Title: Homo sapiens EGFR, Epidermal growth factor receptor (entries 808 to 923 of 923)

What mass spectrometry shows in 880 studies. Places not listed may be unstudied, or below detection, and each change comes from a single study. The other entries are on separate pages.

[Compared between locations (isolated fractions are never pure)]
embryonal carcinoma cells vs foreskin fibroblasts — Homo sapiens — quantified only in Fibroblasts (n=3)
adipocyte-fraction EVs vs stromal vascular fraction EVs — Homo sapiens extracellular vesicles — 4.8-fold higher (n=11)
extracellular vesicles vs neat plasma — Homo sapiens blood plasma — 4.2-fold higher (n=2, technical repeats)
P1 subpopulation vs unfractionated bulk sEVs — Homo sapiens cardiac progenitor cells extracellular vesicles — 5.3-fold higher (n=4)
P2 subpopulation vs unfractionated bulk sEVs — Homo sapiens cardiac progenitor cells extracellular vesicles — 2-fold lower (n=4)
P3 subpopulation vs unfractionated bulk sEVs — Homo sapiens cardiac progenitor cells extracellular vesicles — 2.2-fold lower (n=4)
P1 vs P2 subpopulation — small extracellular vesicles from human cardiac progenitor cell cultures, SEC-separated — 13-fold higher (n=4)
cultured fibroblasts vs cultured keratinocytes — Homo sapiens — 3.1-fold lower (n=5)
exomeres vs extracellular vesicle pellet, 2D culture — conditioned medium of human DiFi colorectal cancer cells — 6.6-fold lower (n=3)
supermeres vs extracellular vesicle pellet, 2D culture — conditioned medium of human DiFi colorectal cancer cells — 7.8-fold lower (n=3)
non-vesicular fraction vs small EVs — conditioned medium of human DiFi colorectal cancer cells grown in a 3D hollow-fiber bioreactor — 12-fold lower (n=4)
embryonic stem cells vs foreskin fibroblasts — Homo sapiens — quantified only in Fibroblasts (n=3)
fibroblasts vs iPSCs — Homo sapiens — 6.4-fold higher (n=3)
foreskin fibroblasts vs H9 embryonic stem cells — Homo sapiens — 3.1-fold higher (n=3)
foreskin fibroblasts vs HS980 embryonic stem cells — Homo sapiens — 4.3-fold higher (n=3)
HBMEC/ciB vs hCMEC/D3 plasma membrane — Homo sapiens plasma membrane — 8.9-fold lower (n=3)
plasma membrane vs crude membrane in hCMEC/D3 cells — Homo sapiens hCMEC/D3 cells — 1.6-fold higher (n=3)
immortalized HCMEC/D3 cells vs primary HBMVEC — Homo sapiens — 6.1-fold higher (n=3)
microsomes vs cell lysate — human HEK293T cells expressing cleavable epitope-tagged REEP5 — 1.8-fold higher (n=3)
HepG2 cells vs PH5CH hepatocytes — Homo sapiens — 27-fold lower (n=3)
HT-29 cells vs iPSCs — Homo sapiens — 4.6-fold higher (n=3)
Huh-7 Lunet hepatoma cells vs HEK293 cells — Homo sapiens — quantified only in Huh-7 Lunet (n=4)
liver sinusoidal endothelial cells vs hepatocytes — Homo sapiens — 35-fold lower (n=3)
blood vessels vs alveoli — laser-microdissected formalin-fixed paraffin-embedded lung sections from people with idiopathic pulmonary fibrosis — 3.2-fold higher (n=3)
MoVes vs small EVs — extracellular vesicles from human MDA-MB-231 breast cancer cells — 1.6-fold higher (n=3)
extracellular vesicle fraction vs soluble factor fraction — serum-free conditioned medium of human MRC5 lung fibroblasts — 2-fold higher (n=5)
nucleus vs cytosol — human neural stem cells — 2.3-fold higher (n=4)
hSYN1::dTomato+ neurons vs SOX2::EGFP+ progenitors at day 120 — Homo sapiens — 5.9-fold lower (n=3)
islets vs exocrine tissue, non-pregnant — Homo sapiens — 2.6-fold lower (n=6)
RKO cells vs iPSCs — Homo sapiens — 1.5-fold higher (n=3)
SCC-25 cells vs HSC-6 cells — Homo sapiens — 1.8-fold higher (n=3)
small extracellular vesicles vs cell lysate — human SW480 colorectal cancer cells — 250-fold higher (n=3)
large extracellular vesicles vs cell lysate — human SW480 colorectal cancer cells — 200-fold higher (n=3)
small membrane-bound remnants vs cell lysate — human SW480 colorectal cancer cells — 38-fold higher (n=3)
fibroblast-like synoviocytes vs mesenchymal stromal cells — Homo sapiens — 2.7-fold higher (n=5)
extracellular vesicles vs whole cell lysate — Homo sapiens trophectoderm stem cells — 12-fold higher (n=6)

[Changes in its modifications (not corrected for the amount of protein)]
K867 ubiquitylation (GlyGly on lysine) (P00533): atrial fibrillation vs sinus rhythm — left atrial appendage tissue of patients undergoing cardiac valve surgery — 2-fold higher (n=3)
S1026 phosphorylation (P00533): differentiated adipocytes (solvent) vs preadipocytes — differentiated human SGBS adipocytes at day 12 vs human SGBS preadipocytes — 4-fold higher (n=4)
S1039 phosphorylation (P00533): 10% serum (10 min) vs untreated — human ML-1 cells — 5.6-fold higher (n=4)
S1039 phosphorylation (P00533): cisplatin for 24 h vs untreated, V5-CT45 cells — human OVCAR5 ovarian cancer cells — 2.4-fold higher (n=4)
S1042 phosphorylation (P00533): 10% serum (10 min) vs untreated — human DLD-1 cells — 2.3-fold higher (n=4)
S1042 phosphorylation (P00533): 10% serum (10 min) vs untreated — human ML-1 cells — 2.4-fold lower (n=4)
S1042 phosphorylation (P00533): cisplatin for 24 h vs untreated, V5-CT45 cells — human OVCAR5 ovarian cancer cells — 1.6-fold higher (n=4)
S1042 phosphorylation (P00533): okadaic acid vs untreated — human retinal pigment epithelial cells — 1.6-fold higher (n=3)
S1045 phosphorylation (P00533): 10% serum (10 min) vs untreated — human ML-1 cells — 2.3-fold lower (n=4)
S1057 phosphorylation (P00533): okadaic acid vs untreated — human retinal pigment epithelial cells — 1.4-fold lower (n=3)
S1059 phosphorylation (E9PFD7): kinase-dead DYRK1A(K188R)-SFB vs wild-type DYRK1A-SFB overexpression — human RPE-1 retinal pigment epithelial cells — 1.8-fold higher (n=4)
S1064 phosphorylation (P00533): RICTOR shRNA vs scrambled shRNA, both not irradiated — human ACHN kidney cancer cells with RICTOR shRNA vs human ACHN kidney cancer cells with scrambled shRNA — 2.2-fold higher (n=4)
S1064 phosphorylation (P00533): cisplatin for 24 h vs untreated, V5 control cells — human OVCAR5 ovarian cancer cells — 2.4-fold lower (n=4)
S1064 phosphorylation (P00533): cisplatin for 24 h vs untreated, V5-CT45 cells — human OVCAR5 ovarian cancer cells — 2.2-fold lower (n=4)
S1064 phosphorylation (P00533): 10 µM L41 (72 h) vs untreated — human U251 glioblastoma cells — 1.6-fold lower (n=4)
S1064 phosphorylation (P00533): 10 µM ALGERNON (72 h) vs untreated — human U251 glioblastoma cells — 1.9-fold higher (n=4)
S1071 phosphorylation (P00533): vvDD-IL2 vaccinia virus infection vs mock — human PANC-1 pancreatic carcinoma cells — 1.5-fold higher (n=4)
S1121 phosphorylation (E9PFD7): DYRK1A(WT)-SFB overexpression vs parental — human RPE-1 retinal pigment epithelial cells — 1.7-fold higher (n=4)
S1162 phosphorylation (P00533): DYRK1B-SFB overexpression (doxycycline, 36 h) vs DYRK1B control line — human RPE1 epithelial cells — 2.3-fold higher (n=2)
S1166 phosphorylation (P00533): HBSS starvation (1 h) vs fed DMEM — human A549 cells — 2.2-fold higher (n=6)
S1166 phosphorylation (P00533): 10% serum (10 min) vs untreated — human BT-474 cells — 2.1-fold lower (n=4)
S1166 phosphorylation (P00533): cardiac progenitor cell EVs (30 min) vs PBS — human HMEC-1 microvascular endothelial cells — 1.8-fold higher (n=3)
S1166 phosphorylation (P00533): MRTX1257 (24 h) vs DMSO — human MIA PaCa-2 pancreatic cancer cells — 1.5-fold higher (n=4)
S1166 phosphorylation (P00533): 10% serum (10 min) vs untreated — human MIA PaCa-2 cells — 1.6-fold lower (n=4)
S1166 phosphorylation (P00533): cisplatin for 24 h vs untreated, V5 control cells — human OVCAR5 ovarian cancer cells — 2-fold lower (n=4)
S1166 phosphorylation (P00533): cisplatin for 24 h vs untreated, V5-CT45 cells — human OVCAR5 ovarian cancer cells — 3.4-fold lower (n=4)
S1166 phosphorylation (P00533): vvDD-IL2 vaccinia virus infection vs mock — human PANC-1 pancreatic carcinoma cells — 2.6-fold lower (n=4)
S1166 phosphorylation (P00533): okadaic acid vs untreated — human retinal pigment epithelial cells — 1.4-fold higher (n=3)
S1166 phosphorylation (P00533): DYRK1B-SFB overexpression (doxycycline, 36 h) vs DYRK1B control line — human RPE1 epithelial cells — 2.3-fold higher (n=2)
S1166 phosphorylation (P00533): MRTX1257 (24 h) vs DMSO — human SW837 colorectal cancer cells — 1.4-fold lower (n=4)
S1190 phosphorylation (P00533): 10% serum (10 min) vs untreated — human HaCaT cells — 2.2-fold higher (n=4)
S1204 phosphorylation (P00533): 10% serum (10 min) vs untreated — human BT-474 cells — 6.4-fold lower (n=4)
S1204 phosphorylation (P00533): 10% serum (10 min) vs untreated — human HaCaT cells — 4-fold lower (n=4)
S650 phosphorylation (E9PFD7): DYRK1A(WT)-SFB overexpression vs parental — human RPE-1 retinal pigment epithelial cells — 1.7-fold higher (n=4)
S946 phosphorylation (E9PFD7): DYRK1A(WT)-SFB overexpression vs parental — human RPE-1 retinal pigment epithelial cells — 1.4-fold higher (n=4)
S991 phosphorylation (P00533): 10% serum (10 min) vs untreated — human cardiac myocytes (HCM) in culture — 3.3-fold higher (n=4)
S991 phosphorylation (P00533): 10% serum (10 min) vs untreated — human DLD-1 cells — 2.8-fold higher (n=4)
S991 phosphorylation (P00533): GLP-1 (100 nM) vs buffer with 10 mM glucose — human pancreatic islets from an organ donor — 1.7-fold lower (n=4)
S991 phosphorylation (P00533): LB-100 (4 µM, 12 h) vs untreated — human SW-480 colorectal adenocarcinoma cells — 2.4-fold higher (n=4)
S994 phosphorylation (E9PFD7): kinase-dead DYRK1A(K188R)-SFB vs wild-type DYRK1A-SFB overexpression — human RPE-1 retinal pigment epithelial cells — 1.7-fold higher (n=4)
S995 phosphorylation (P00533): USP7 inhibitor (4 h) vs untreated — human retinal pigment epithelial cells — 1.8-fold higher (n=2)
S995 phosphorylation (P00533): okadaic acid vs untreated — human retinal pigment epithelial cells — 1.6-fold higher (n=3)
T1078 phosphorylation (P00533): USP7 inhibitor (2 h) vs untreated — human retinal pigment epithelial cells — 2.8-fold higher (n=3)
T1078 phosphorylation (P00533): USP7 inhibitor (4 h) vs untreated — human retinal pigment epithelial cells — 3-fold higher (n=2)
T1078 phosphorylation (P00533): okadaic acid vs untreated — human retinal pigment epithelial cells — 10-fold higher (n=3)
T1191 phosphorylation (P00533): 10% serum (10 min) vs untreated — human HaCaT cells — 38-fold lower (n=4)
T648 phosphorylation (E9PFD7): lapatinib (24 h) vs DMSO — human OE19 oesophageal adenocarcinoma cells — 2.5-fold lower (n=3)
T648 phosphorylation (E9PFD7): DYRK1A(WT)-SFB overexpression vs parental — human RPE-1 retinal pigment epithelial cells — 1.5-fold higher (n=4)
T693 phosphorylation (P00533): 10% serum (10 min) vs untreated — human BT-474 cells — 3.2-fold higher (n=4)
T693 phosphorylation (P00533): 10% serum (10 min) vs untreated — human cardiac myocytes (HCM) in culture — 1.8-fold higher (n=4)
T693 phosphorylation (P00533): 10% serum (10 min) vs untreated — human DLD-1 cells — 3.6-fold higher (n=4)
T693 phosphorylation (P00533): MRTX1257 (24 h) vs DMSO — human NCI-H358 lung cancer cells — 1.6-fold lower (n=4)
T693 phosphorylation (P00533): MRTX1257 (72 h) vs DMSO — human NCI-H358 lung cancer cells — 1.4-fold lower (n=4)
T693 phosphorylation (P00533): 10% serum (10 min) vs untreated — human HaCaT cells — 4.6-fold higher (n=4)
T693 phosphorylation (P00533): 10% serum (10 min) vs untreated — human HepG2 cells — 1.9-fold higher (n=4)
T693 phosphorylation (P00533): erdafitinib-resistant vs parental — human JMSU1 bladder cancer cells — 4.4-fold higher (n=3)
T693 phosphorylation (P00533): 500 nM HSND80 (4 h) vs DMSO — human MDA-MB-231 breast cancer cells — 3.8-fold lower (n=4)
T693 phosphorylation (P00533): 500 nM HSND80 (24 h) vs DMSO — human MDA-MB-231 breast cancer cells — 2.1-fold lower (n=4)
T693 phosphorylation (P00533): 10% serum (10 min) vs untreated — human MIA PaCa-2 cells — 1.6-fold higher (n=4)
T693 phosphorylation (P00533): 10% serum (10 min) vs untreated — human ML-1 cells — 2.3-fold higher (n=4)
T693 phosphorylation (P00533): cisplatin for 24 h vs untreated, V5 control cells — human OVCAR5 ovarian cancer cells — 2.1-fold lower (n=4)
T693 phosphorylation (P00533): cisplatin for 24 h vs untreated, V5-CT45 cells — human OVCAR5 ovarian cancer cells — 3.1-fold lower (n=4)
T693 phosphorylation (P00533): vvDD-IL2 vaccinia virus infection vs mock — human PANC-1 pancreatic carcinoma cells — 1.6-fold higher (n=4)
T693 phosphorylation (P00533): DYRK1B-SFB overexpression (doxycycline, 36 h) vs DYRK1B control line — human RPE1 epithelial cells — 1.5-fold higher (n=2)
T693 phosphorylation (P00533): MRTX1257 (24 h) vs DMSO — human SW837 colorectal cancer cells — 1.4-fold lower (n=4)
T693 phosphorylation (P00533): hypoxia and glucose deprivation vs normoxia and glucose-replete — human T24 bladder cancer cells — 2.1-fold lower (n=3)
T693 phosphorylation (P00533): 10 µM ALGERNON (72 h) vs untreated — human U251 glioblastoma cells — 2.1-fold higher (n=4)
T996 phosphorylation (E9PFD7): kinase-dead DYRK1A(K188R)-SFB vs wild-type DYRK1A-SFB overexpression — human RPE-1 retinal pigment epithelial cells — 1.6-fold higher (n=4)
Y1110 phosphorylation (P00533): 10% serum (10 min) vs untreated — human ML-1 cells — 4.8-fold higher (n=4)
Y1110 phosphorylation (P00533): copanlisib (24 h) vs vehicle control (24 h) — human pancreatic ductal adenocarcinoma cells — 2-fold lower (n=3)
Y1110 phosphorylation (P00533): copanlisib plus subasumstat (24 h) vs vehicle control (24 h) — human pancreatic ductal adenocarcinoma cells — 1.8-fold lower (n=3)
Y1152 phosphorylation (E9PFD7): kinase-dead DYRK1A(K188R)-SFB vs wild-type DYRK1A-SFB overexpression — human RPE-1 retinal pigment epithelial cells — 1.5-fold higher (n=4)
Y1172 phosphorylation (P00533): 10% serum (10 min) vs untreated — human ML-1 cells — 9-fold higher (n=4)
Y1172 phosphorylation (P00533): vvDD-IL2 vaccinia virus infection vs mock — human PANC-1 pancreatic carcinoma cells — 1.4-fold higher (n=4)
Y1197 phosphorylation (P00533): osimertinib-resistant AZR3 vs sensitive parental, both DMSO-treated — human H1975 lung adenocarcinoma cells — 9.3-fold lower (n=3)
Y1197 phosphorylation (P00533): osimertinib-resistant AZR4 vs sensitive parental, both DMSO-treated — human H1975 lung adenocarcinoma cells — 20-fold lower (n=3)
Y1197 phosphorylation (P00533): copanlisib (24 h) vs vehicle control (24 h) — human pancreatic ductal adenocarcinoma cells — 3-fold lower (n=3)
Y1197 phosphorylation (P00533): copanlisib plus subasumstat (24 h) vs vehicle control (24 h) — human pancreatic ductal adenocarcinoma cells — 3.2-fold lower (n=3)
Y1197 phosphorylation (P00533): DYRK1B-SFB overexpression (doxycycline, 36 h) vs DYRK1B control line — human RPE1 epithelial cells — 1.4-fold higher (n=2)
Y1197 phosphotyrosine (P00533): ETC-159 (56 h) vs vehicle — orthotopic xenograft tumours of human HPAF-II pancreatic cancer cells in NSG mice — 1.7-fold higher (n=5)